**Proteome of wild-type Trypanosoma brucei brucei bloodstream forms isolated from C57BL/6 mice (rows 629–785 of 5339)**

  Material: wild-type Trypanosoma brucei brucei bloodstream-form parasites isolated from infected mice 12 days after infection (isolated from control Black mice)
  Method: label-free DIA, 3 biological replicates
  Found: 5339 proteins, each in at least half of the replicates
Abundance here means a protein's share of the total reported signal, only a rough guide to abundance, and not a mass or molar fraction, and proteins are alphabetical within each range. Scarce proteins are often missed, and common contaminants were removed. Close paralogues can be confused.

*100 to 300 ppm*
Ahsg (Alpha-2-HS-glycoprotein) [P29699] from Mus musculus; Atp5f1b (ATP synthase F(1) complex catalytic subunit beta, mitochondrial) [P56480] from Mus musculus; Ca3 (Carbonic anhydrase 3) [P16015] from Mus musculus; Ighv1-55 (Immunoglobulin heavy variable 1-55) [A0A075B5W6] from Mus musculus; Igkv14-111 (Ig kappa chain V-V region L6) [P01638] from Mus musculus; Igkv4-58 (Immunoglobulin kappa variable 4-58) [A0A075B5M3] from Mus musculus; Igkv6-20 (Immunoglobulin kappa variable 6-20) [A0A140T8P2] from Mus musculus; Igkv6-23 (Immunoglobulin kappa variable 6-23) [A0A140T8N5] from Mus musculus; Igkv9-124 (Immunoglobulin kappa chain variable 9-124) [A0A075B5K2] from Mus musculus; Inhca (Inhibitor of carbonic anhydrase) [Q9DBD0] from Mus musculus; Tb05.5K5.200 (guanine aminase, putative, guanine aminohydrolase, putative, guanine deaminase, putative, guanase, putative, BAC from homologous region on chr5) from Trypanosoma brucei; Tb05.5K5.210 (Uncharacterized protein) from Trypanosoma brucei; Tb11.v5.0214 (retrotransposon hot spot (RHS) protein, putative) [Tb927.5.295b] from Trypanosoma brucei; Tb11.v5.0216 (invariant surface glycoprotein, putative) [Tb927.5.309b] from Trypanosoma brucei; Tb11.v5.0230 (75 kDa invariant surface glycoprotein, putative) [Tb11.v5.0230.1-p1]; Tb11.v5.0288 (ribonucleoside-diphosphate reductase small chain, putative) [Tb11.v5.0288.1-p1]; Tb11.v5.0611 (hypothetical protein, conserved) [Tb11.v5.0611.1-p1].
Tb11.v5.0676 (expression site-associated gene 2 (ESAG2) protein, putative) [Tb11.v5.0676.1-p1]; Tb927.10.10320 (dynein light chain Tctex-type, putative) [Tb927.10.10320:mRNA-p1]; Tb927.10.1070 (cdc2-related kinase 1) [Tb927.10.1070:mRNA-p1]; Tb927.10.11310 (intraflagellar transport protein 57/55) [Tb927.10.11310:mRNA-p1]; Tb927.10.11590 (nicotinate phosphoribosyltransferase, putative) [Tb927.10.11590:mRNA-p1]; Tb927.10.13720 (RNA-binding protein 29, putative) [Tb927.10.13720:mRNA-p1]; Tb927.10.14240 (N-myristoyltransferase) [Tb927.10.14240:mRNA-p1]; Tb927.10.1450 (Centrin arm-associated protein 1) [Tb927.10.1450:mRNA-p1]; Tb927.10.14500 (hypothetical protein, conserved) [Tb927.10.14500:mRNA-p1]; Tb927.10.14510 (root hair defective 3 GTP-binding protein (RHD3), putative) [Tb927.10.14510:mRNA-p1]; Tb927.10.14580 (60S ribosomal protein L17, putative) [Tb927.10.14580:mRNA-p1]; Tb927.10.14700 (hypothetical protein, conserved) [Tb927.10.14700:mRNA-p1]; Tb927.10.14770 (Associated kinase of Tb14-3-3) [Tb927.10.14770:mRNA-p1]; Tb927.10.1490 (MKT1-like protein) [Tb927.10.1490:mRNA-p1]; Tb927.10.14990 (intraflagellar transport protein 80) [Tb927.10.14990:mRNA-p1]; Tb927.10.1500 (methionyl-tRNA synthetase, putative) [Tb927.10.1500:mRNA-p1]; Tb927.10.15180 (nucleosome assembly protein, putative) [Tb927.10.15180:mRNA-p1].
Tb927.10.1550 (proteasome regulatory non-ATP-ase subunit 5) [Tb927.10.1550:mRNA-p1]; Tb927.10.220 (60S ribosomal protein L37a, putative) [Tb927.10.220:mRNA-p1]; Tb927.10.2290 (chaperone protein DnaJ, putative) [Tb927.10.2290:mRNA-p1]; Tb927.10.2490 (glucose-6-phosphate 1-dehydrogenase) [Tb927.10.2490:mRNA-p1]; Tb927.10.2900 (importin beta-1 subunit, putative) [Tb927.10.2900:mRNA-p1]; Tb927.10.3520 (protease regulatory ATPase subunit 4) [Tb927.10.3520:mRNA-p1]; Tb927.10.3640 (nuclear transmembrane protein, putative) [Tb927.10.3640:mRNA-p1]; Tb927.10.4180 (TFIIF-stimulated CTD phosphatase, putative) [Tb927.10.4180:mRNA-p1]; Tb927.10.4610 (dolicholphosphate-mannose synthase, putative) [Tb927.10.4610:mRNA-p1]; Tb927.10.4640 (eukaryotic translation initiation factor 3 subunit l) [Tb927.10.4640:mRNA-p1]; Tb927.10.4710 (proteasome subunit beta type-2, putative) [Tb927.10.4710:mRNA-p1]; Tb927.10.5140 (Mitogen-activated protein kinase 6) [Tb927.10.5140:mRNA-p1]; Tb927.10.5230 (ADP-ribosylation factor-like protein 13, putative) [Tb927.10.5230:mRNA-p1]; Tb927.10.6070 (universal minicircle sequence binding protein 1) [Tb927.10.6070:mRNA-p1]; Tb927.10.6640 (transmembrane emp24 domain-containing protein) [Tb927.10.6640:mRNA-p1]; Tb927.10.6940 (Dipeptidyl-peptidase 8-like, putative) [Tb927.10.6940:mRNA-p1]; Tb927.10.7230 (Flagellar Member 1) [Tb927.10.7230:mRNA-p1].
Tb927.10.730 (ATP synthase, putative) [Tb927.10.730:mRNA-p1]; Tb927.10.7330 (40S ribosomal protein S24E, putative) [Tb927.10.7330:mRNA-p1]; Tb927.10.790 (vesicle-associated membrane protein, putative) [Tb927.10.790:mRNA-p1]; Tb927.10.9740 (Regulatory particle triple-A ATPase subunit 6) [Tb927.10.9740:mRNA-p1]; Tb927.11.10070 (Bromodomain factor 3, putative) [Tb927.11.10070:mRNA-p1]; Tb927.11.10540 (hypothetical protein, conserved) [Tb927.11.10540:mRNA-p1]; Tb927.11.10760 (kinesin-D) [Tb927.11.10760:mRNA-p1]; Tb927.11.11900 (Coatomer subunit gamma) [Tb927.11.11900:mRNA-p1]; Tb927.11.12540 (leucine-rich repeat protein (LRRP), putative) [Tb927.11.12540:mRNA-p1]; Tb927.11.12940 (Uncharacterised protein family (UPF0160), putative) [Tb927.11.12940:mRNA-p1]; Tb927.11.1330 (Stress responsive A/B Barrel Domain, putative) [Tb927.11.1330:mRNA-p1]; Tb927.11.13300 (Intraflagellar transport protein 25) [Tb927.11.13300:mRNA-p1]; Tb927.11.14120 (phenylalanyl-tRNA synthetase alpha chain, putative) [Tb927.11.14120:mRNA-p1]; Tb927.11.1420 (hypothetical protein, conserved) [Tb927.11.1420:mRNA-p1]; Tb927.11.14200 (ubiquitin-conjugating enzyme CDC34) [Tb927.11.14200:mRNA-p1]; Tb927.11.14280 (septum formation protein MAF homologue, putative) [Tb927.11.14280:mRNA-p1]; Tb927.11.14430 (proteasome regulatory non-ATP-ase subunit) [Tb927.11.14430:mRNA-p1].
Tb927.11.14900 (coatomer subunit epsilon) [Tb927.11.14900:mRNA-p1]; Tb927.11.15240 (Ras-related protein RAB2B, putative) [Tb927.11.15240:mRNA-p1]; Tb927.11.15420 (eukaryotic translation initiation factor 3 subunit k) [Tb927.11.15420:mRNA-p1]; Tb927.11.2130 (proteasome regulatory non-ATP-ase subunit 3) [Tb927.11.2130:mRNA-p1]; Tb927.11.3660 (dynein light chain Tctex-type, putative) [Tb927.11.3660:mRNA-p1]; Tb927.11.3740 (proteasome regulatory ATPase subunit 2) [Tb927.11.3740:mRNA-p1]; Tb927.11.5510 (dynein light chain p28, axonemal, putative) [Tb927.11.5510:mRNA-p1]; Tb927.11.7150 (NGG1 interacting factor 3-like) [Tb927.11.7150:mRNA-p1]; Tb927.11.7710 (Gp63-1 surface protease homolog, putative) [Tb927.11.7710.1-p1]; Tb927.11.7840 (ribonucleoside-diphosphate reductase large chain) [Tb927.11.7840:mRNA-p1]; Tb927.11.8770 (ATP-dependent RNA helicase FAL1, putative) [Tb927.11.8770:mRNA-p1]; Tb927.11.9100 (Domain of unknown function (DUF4586), putative) [Tb927.11.9100:mRNA-p1]; Tb927.11.9130 (Replication factor A protein 1) [Tb927.11.9130:mRNA-p1]; Tb927.11.9220 (proteasome regulatory non-ATP-ase subunit 2) [Tb927.11.9220:mRNA-p1]; Tb927.11.9420 (ATP synthase, putative) [Tb927.11.9420:mRNA-p1]; Tb927.11.980 (Nucleoporin NUP158) [Tb927.11.980:mRNA-p1]; Tb927.2.1170 (retrotransposon hot spot protein 5 (RHS5), putative) [Tb927.2.1170:mRNA-p1].
Tb927.2.1860 (RNA-editing substrate binding complex protein RESC9) [Tb927.2.1860:mRNA-p1]; Tb927.2.3265 (unspecified product) [Tb927.2.3265:mRNA-p1]; Tb927.2.4580 [Tb927.2.4580:mRNA-p1]; Tb927.2.5660 (adenylate kinase, putative) [Tb927.2.5660:mRNA-p1]; Tb927.2.5800 (sedoheptulose-1,7-bisphosphatase) [Tb927.2.5800:mRNA-p1]; Tb927.3.1010 (Cytoskeleton-associated protein 64 kDa) [Tb927.3.1010:mRNA-p1]; Tb927.3.1790 (pyruvate dehydrogenase E1 beta subunit, putative) [Tb927.3.1790:mRNA-p1]; Tb927.3.2310 (parkin coregulated gene protein) [Tb927.3.2310:mRNA-p1]; Tb927.3.3410 (aspartyl aminopeptidase, putative) [Tb927.3.3410:mRNA-p1]; Tb927.3.3830 (hypothetical protein, conserved) [Tb927.3.3830:mRNA-p1]; Tb927.3.4040 (Ankyrin repeats (3 copies), putative) [Tb927.3.4040:mRNA-p1]; Tb927.3.5490 (Putative intraflagellar transport protein B2) [Tb927.3.5490:mRNA-p1]; Tb927.4.1540 (NAD dependent epimerase/dehydratase family, putative) [Tb927.4.1540:mRNA-p1]; Tb927.4.1740 (Component of motile flagella 41) [Tb927.4.1740:mRNA-p1]; Tb927.4.1930 (eukaryotic translation initiation factor 3 subunit g) [Tb927.4.1930:mRNA-p1]; Tb927.4.3320 (uracil phosphoribosyltransferase, putative) [Tb927.4.3320:mRNA-p1]; Tb927.4.4040 (hypothetical protein, conserved) [Tb927.4.4040:mRNA-p1].
Tb927.4.4380 (Pyrophosphate-energized vacuolar membrane proton pump 1) [Tb927.4.4380:mRNA-p1]; Tb927.4.4440 (adenylyl cyclase) [Tb927.4.4440:mRNA-p1]; Tb927.4.450 (coatomer alpha subunit, putative) [Tb927.4.450:mRNA-p1]; Tb927.4.4700 (hypothetical protein, conserved) [Tb927.4.4700:mRNA-p1]; Tb927.5.1930 (signal peptidase subunit, putative) [Tb927.5.1930:mRNA-p1]; Tb927.5.3030 (Intraflagellar transport protein 121) [Tb927.5.3030:mRNA-p1]; Tb927.5.3170 (ribose-phosphate pyrophosphokinase, putative) [Tb927.5.3170:mRNA-p1]; Tb927.5.4460 (Major vault protein) [Q57Z03] from Trypanosoma brucei; Tb927.5.900 (oligosaccharyl transferase subunit, putative) [Tb927.5.900:mRNA-p1]; Tb927.6.2060 (histidyl-tRNA synthetase) [Tb927.6.2060:mRNA-p1]; Tb927.6.2170 (co-chaperone GrpE, putative) [Tb927.6.2170:mRNA-p1]; Tb927.6.2280 (prefoldin subunit, putative) [Tb927.6.2280:mRNA-p1]; Tb927.6.3500 (endosomal trafficking protein RME-8, putative) [Tb927.6.3500:mRNA-p1]; Tb927.6.3640 (zinc finger of C3HC4-type, RING/B-box zinc finger, putative) [Tb927.6.3640:mRNA-p1]; Tb927.6.5080 (Protein of unknown function (DUF3808), putative) [Tb927.6.5080:mRNA-p1]; Tb927.6.950 (cysteinyl-tRNA synthetase, putative) [Tb927.6.950:mRNA-p1]; Tb927.7.1120 (glutathione peroxidase-like protein 1, trypanothione/tryparedoxin dependent peroxidase 1, cytosolic) [Tb927.7.1120:mRNA-p1].
Tb927.7.1430 (leucine-rich repeat protein (LRRP), putative) [Tb927.7.1430:mRNA-p1]; Tb927.7.190 (thimet oligopeptidase, putative) [Tb927.7.190:mRNA-p1]; Tb927.7.2440 (pyrroline-5-carboxylate reductase, putative) [Tb927.7.2440:mRNA-p1]; Tb927.7.2550 (proteasome regulatory ATPase subunit 5) [Tb927.7.2550:mRNA-p1]; Tb927.7.470 (Enriched in surface-labeled proteome protein 14) [Tb927.7.470:mRNA-p1]; Tb927.7.4700 (WD domain, G-beta repeat, putative) [Tb927.7.4700:mRNA-p1]; Tb927.7.570 (prefoldin, putative) [Tb927.7.570:mRNA-p1]; Tb927.8.1160 (vacuolar-type Ca2+-ATPase, putative) [Tb927.8.1160:mRNA-p1]; Tb927.8.1960 (CCR4-NOT transcription complex subunit 11) [Tb927.8.1960:mRNA-p1]; Tb927.8.2210 (pteridine reductase 1) [Tb927.8.2210:mRNA-p1]; Tb927.8.2250 (Fungal tRNA ligase phosphodiesterase domain containing protein, putative) [Tb927.8.2250:mRNA-p1]; Tb927.8.2630 (kinesin-C) [Tb927.8.2630:mRNA-p1]; Tb927.8.3100 (coronin, putative) [Tb927.8.3100:mRNA-p1]; Tb927.8.3250 (dynein heavy chain, putative) [Tb927.8.3250:mRNA-p1]; Tb927.8.3770 (Mitogen-activated protein kinase 10, putative) [Tb927.8.3770:mRNA-p1]; Tb927.8.4580 (Basal body protein) [Tb927.8.4580:mRNA-p1]; Tb927.8.4810 (prohibitin 1) [Tb927.8.4810:mRNA-p1].
Tb927.8.5250 (coatomer delta subunit, putative, delta-COP, putative, delta-coat protein, putative) [Tb927.8.5250:mRNA-p1]; Tb927.8.5600 (transaldolase, putative) [Tb927.8.5600:mRNA-p1]; Tb927.8.5760 (Ankyrin repeats (many copies)/Alpha/beta hydrolase family, putative) [Tb927.8.5760:mRNA-p1]; Tb927.8.5880 (eukaryotic translation initiation factor 1A, putative) [Tb927.8.5880:mRNA-p1]; Tb927.8.6060 (2-amino-3-ketobutyrate coenzyme A ligase) [Tb927.8.6060:mRNA-p1]; Tb927.8.7170 (inositol polyphosphate 1-phosphatase, putative) [Tb927.8.7170:mRNA-p1]; Tb927.8.810 (radial spoke protein RSP9, putative) [Tb927.8.810:mRNA-p1]; Tb927.8.8280 (hypothetical protein, conserved) [Tb927.8.8280:mRNA-p1]; Tb927.9.11260 (nucleoside diphosphate kinase, putative) [Tb927.9.11260:mRNA-p1]; Tb927.9.11330 (proteasome beta 2 subunit, putative, 20S proteasome subunit) [Tb927.9.11330:mRNA-p1]; Tb927.9.11480 (Enriched in surface-labeled proteome protein 9) [Tb927.9.11480:mRNA-p1]; Tb927.9.13070 (Heat shock factor binding 1 domain-containing protein) [Tb927.9.13070:mRNA-p1]; Tb927.9.13510 (Poly(A)-specific ribonuclease PARN-3) [Tb927.9.13510:mRNA-p1]; Tb927.9.15070 (hypothetical protein, conserved) [Tb927.9.15070:mRNA-p1]; Tb927.9.15460 (calcium motive p-type ATPase, putative) [Tb927.9.15460:mRNA-p1]; Tb927.9.2010 (kynureninase, putative) [Tb927.9.2010:mRNA-p1]; Tb927.9.5730 (nucleosome assembly protein-like protein) [Tb927.9.5730:mRNA-p1].
Tb927.9.9550 (EnigmRBP2) [Tb927.9.9550:mRNA-p1]; Tb927.9.9660 (Mitochondrial import receptor subunit ATOM40) [Tb927.9.9660:mRNA-p1]; Tb927.9.9940 (parkin coregulated gene protein) [Tb927.9.9940:mRNA-p1]; Txndc5 (Thioredoxin domain-containing protein 5) [Q91W90] from Mus musculus.